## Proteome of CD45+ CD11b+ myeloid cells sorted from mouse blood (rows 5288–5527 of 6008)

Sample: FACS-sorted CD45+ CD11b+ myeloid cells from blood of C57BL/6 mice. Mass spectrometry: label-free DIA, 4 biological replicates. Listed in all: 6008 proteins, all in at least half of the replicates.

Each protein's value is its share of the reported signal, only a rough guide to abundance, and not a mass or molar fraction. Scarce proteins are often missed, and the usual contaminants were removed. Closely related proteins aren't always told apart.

- Rnaset2a/Rnaset2b; 0.69 ppm
- Alg12; 0.69 ppm
- Slc35c1; 0.68 ppm
- Basp1; 0.68 ppm
- Thg1l; 0.68 ppm, seen in 3 of 4
- Zwilch; 0.68 ppm, seen in 3 of 4
- Il5ra; 0.68 ppm
- RTRAF; 0.68 ppm
- Daxx; 0.68 ppm
- Chil4; 0.67 ppm
- Pik3r5; 0.67 ppm
- Fbxo4; 0.67 ppm
- Ascc2; 0.67 ppm
- Atxn3; 0.67 ppm
- Tor2a; 0.67 ppm
- Zmynd11; 0.67 ppm
- Vmp1; 0.67 ppm, seen in 2 of 4
- Rbm43; 0.67 ppm
- Sumf1; 0.67 ppm
- Gtf2h3; 0.66 ppm, seen in 2 of 4
- Cyth2; 0.66 ppm
- Cxcr4; 0.66 ppm, seen in 3 of 4
- Gpatch8; 0.66 ppm
- Insr; 0.65 ppm, seen in 3 of 4
- Epc1; 0.65 ppm
- Entpd5; 0.65 ppm
- Nt5e; 0.65 ppm
- Impdh1; 0.65 ppm
- Msl1; 0.65 ppm
- Pafah1b3; 0.65 ppm
- Pex14; 0.64 ppm
- Dcun1d5; 0.64 ppm
- Rinl; 0.64 ppm
- Cwc25; 0.64 ppm
- Ube2j1; 0.64 ppm
- Kif15; 0.64 ppm
- Art5; 0.64 ppm
- Hus1; 0.64 ppm
- Ttf1; 0.64 ppm
- Cnot7; 0.64 ppm
- Mctp2; 0.64 ppm
- Nckipsd; 0.64 ppm
- Rif1; 0.64 ppm
- Clp1; 0.63 ppm
- Tmem68; 0.63 ppm, seen in 3 of 4
- Chid1; 0.63 ppm
- Epsti1; 0.63 ppm
- Arfgap3; 0.62 ppm
- Mthfd2; 0.62 ppm
- Irf2bpl; 0.62 ppm
- Plcb1; 0.62 ppm, seen in 3 of 4
- Kmt5a; 0.62 ppm
- Prkx; 0.62 ppm
- Polr1c; 0.62 ppm, seen in 3 of 4
- Chtf18; 0.62 ppm
- Mpg; 0.62 ppm
- Ccnl2; 0.62 ppm
- Shkbp1; 0.62 ppm
- Osbpl5; 0.61 ppm
- C2cd2; 0.61 ppm
- Hmcn2; 0.61 ppm
- Map2k5; 0.61 ppm
- H2-Q4; 0.61 ppm, seen in 3 of 4
- Zfp217; 0.61 ppm
- Ndrg2; 0.61 ppm
- Kel; 0.61 ppm
- Bms1; 0.61 ppm
- Kiaa2013; 0.6 ppm
- Med20; 0.6 ppm
- Tmem41b; 0.6 ppm, seen in 3 of 4
- Hdac10; 0.6 ppm
- Snx15; 0.6 ppm
- Slc37a2; 0.6 ppm, seen in 3 of 4
- Msh3; 0.6 ppm
- Relch; 0.59 ppm
- Micos13; 0.59 ppm
- Csf2rb; 0.59 ppm, seen in 3 of 4
- Syde1; 0.59 ppm
- Rcbtb2; 0.59 ppm, seen in 3 of 4
- Wdr90; 0.59 ppm
- Lclat1; 0.59 ppm
- Gimap3; 0.58 ppm
- Nedd1; 0.58 ppm
- Rars2; 0.58 ppm
- Zbtb33; 0.58 ppm, seen in 2 of 4
- Nadsyn1; 0.58 ppm
- Gstt2; 0.58 ppm
- Snx11; 0.58 ppm
- Dcaf1; 0.58 ppm
- Med27; 0.57 ppm
- Limk1; 0.57 ppm
- Orc4; 0.57 ppm
- Ppm1m; 0.57 ppm
- Rffl; 0.57 ppm
- Bcl6; 0.57 ppm
- Etfrf1; 0.56 ppm
- Ncam2; 0.56 ppm
- Heatr1; 0.56 ppm
- Hmgxb4; 0.56 ppm
- Mamdc2; 0.56 ppm
- Pot1b; 0.56 ppm
- Acot13; 0.56 ppm
- Ttc13; 0.56 ppm
- Ubqln1; 0.55 ppm
- Gpc3; 0.55 ppm, seen in 2 of 4
- Sccpdh; 0.55 ppm
- Stard3nl; 0.55 ppm
- Hps3; 0.55 ppm
- Tbp; 0.54 ppm
- B3gnt8; 0.54 ppm, seen in 3 of 4
- Itga5; 0.54 ppm
- Chit1; 0.54 ppm
- Znf710; 0.54 ppm
- Ankrd27; 0.54 ppm
- Paxip1; 0.54 ppm
- Milr1; 0.54 ppm
- Pam16; 0.54 ppm
- R3hcc1l; 0.54 ppm, seen in 3 of 4
- Uxs1; 0.53 ppm
- Ddx52; 0.53 ppm
- Rhbdf2; 0.53 ppm
- Cep350; 0.53 ppm, seen in 2 of 4
- Supt20h; 0.53 ppm, seen in 3 of 4
- Galnt12; 0.52 ppm, seen in 2 of 4
- Ezh1; 0.52 ppm
- Mrpl16; 0.52 ppm
- Pxmp4; 0.52 ppm
- Fstl3; 0.52 ppm
- Notch1; 0.52 ppm
- Gemin4; 0.52 ppm
- Cox20; 0.51 ppm, seen in 3 of 4
- Alg1; 0.51 ppm
- Rbm47; 0.51 ppm
- Eif4enif1; 0.51 ppm
- Card6; 0.51 ppm
- Lias; 0.51 ppm
- Slc12a2; 0.51 ppm, seen in 2 of 4
- Parp10; 0.51 ppm
- Nfrkb; 0.51 ppm
- Phf10; 0.51 ppm
- Trip11; 0.51 ppm
- Abhd10; 0.51 ppm
- Znf281; 0.51 ppm
- Napg; 0.51 ppm
- Mrrf; 0.5 ppm
- Kdm5a; 0.5 ppm
- Alkbh5; 0.5 ppm
- Lgalsl; 0.5 ppm
- Mon1b; 0.5 ppm
- Uvssa; 0.49 ppm
- Herpud1; 0.49 ppm
- Rab11fip5; 0.49 ppm
- Ring1; 0.49 ppm
- Trim30d; 0.49 ppm
- Tgfbrap1; 0.48 ppm
- Ncoa6; 0.48 ppm
- Akap9; 0.48 ppm
- Arhgap11a; 0.48 ppm
- Polb; 0.48 ppm
- Polm; 0.48 ppm, seen in 3 of 4
- Ccdc88a; 0.48 ppm
- Med17; 0.48 ppm
- Ybx3; 0.47 ppm
- Mdm1; 0.47 ppm
- Slc7a6os; 0.47 ppm
- Pdxp; 0.47 ppm
- Fanci; 0.47 ppm
- Trio; 0.47 ppm
- Pcbd2; 0.47 ppm
- Trim65; 0.47 ppm
- Slc25a15; 0.47 ppm
- Stambpl1; 0.46 ppm
- Gramd4; 0.46 ppm
- B4galt3; 0.46 ppm
- Tyk2; 0.46 ppm
- Ighg1; 0.46 ppm
- Spns1; 0.46 ppm
- Ptprcap; 0.46 ppm
- Gorasp2; 0.46 ppm
- Bid; 0.46 ppm
- Zc3h12d; 0.46 ppm
- Krr1; 0.45 ppm
- Bag2; 0.45 ppm
- Rpp40; 0.45 ppm
- Chkb; 0.45 ppm
- Pter; 0.45 ppm
- Cab39l; 0.45 ppm
- Adamtsl4; 0.44 ppm
- Slc4a7; 0.44 ppm
- Tmem175; 0.44 ppm
- Hspbp1; 0.44 ppm
- Dimt1; 0.44 ppm, seen in 3 of 4
- Cep131; 0.44 ppm
- Pip4p2; 0.44 ppm
- Mdga1; 0.44 ppm
- Suox; 0.44 ppm, seen in 3 of 4
- Nudcd2; 0.44 ppm
- Gde1; 0.44 ppm
- Fbxl20; 0.44 ppm
- Tnfrsf26; 0.44 ppm
- Acsf3; 0.44 ppm
- Ptms; 0.43 ppm, seen in 3 of 4
- Nudt2; 0.43 ppm
- Nfyb; 0.43 ppm, seen in 3 of 4
- Stx17; 0.43 ppm
- Prdm10; 0.43 ppm
- Bcr; 0.43 ppm
- Irf7; 0.43 ppm
- Bicra; 0.43 ppm
- Foxp1; 0.43 ppm
- Borcs6; 0.42 ppm
- Rmdn3; 0.42 ppm
- Ipo13; 0.42 ppm
- Rbpms; 0.42 ppm
- Eef1e1; 0.42 ppm
- Wdr75; 0.42 ppm
- Ube2l6; 0.42 ppm
- Mms22l; 0.42 ppm
- Rreb1; 0.42 ppm
- Golgb1; 0.41 ppm
- Esrra; 0.41 ppm
- Atg16l1; 0.41 ppm
- Coil; 0.4 ppm, seen in 3 of 4
- Mcat; 0.4 ppm
- Khk; 0.4 ppm
- Znf512b; 0.4 ppm
- Zc3h12a; 0.4 ppm
- Sdr39u1; 0.4 ppm, seen in 3 of 4
- Zfand1; 0.4 ppm
- Cd14; 0.4 ppm
- Dnm1; 0.4 ppm
- E2f2; 0.4 ppm
- Pfn2; 0.4 ppm
- Msl3; 0.4 ppm
- Nsun6; 0.4 ppm
- Znf574; 0.4 ppm
- Urb1; 0.4 ppm
- Ttc39c; 0.4 ppm
- H2-T23; 0.39 ppm
- Clip2; 0.39 ppm